hisB – Imidazoleglycerol-phosphate dehydratase, Acinetobacter baumannii

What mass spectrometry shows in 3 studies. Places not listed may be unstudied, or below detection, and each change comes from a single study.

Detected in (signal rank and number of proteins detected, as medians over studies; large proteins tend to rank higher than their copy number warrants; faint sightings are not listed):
- cultured cells: #730 of 1800 (3 studies, 530 to 990)

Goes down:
- membrane fractions of Acinetobacter baumannii AB5075 grown in LB | surA skp degP triple knockout vs wild type | quantified only in wild type (n=3)

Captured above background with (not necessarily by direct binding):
- avidin pull-downs from Acinetobacter baumannii ATCC 19606 cells | XP probe pull-down vs DMSO without probe | 2.1× (n=3)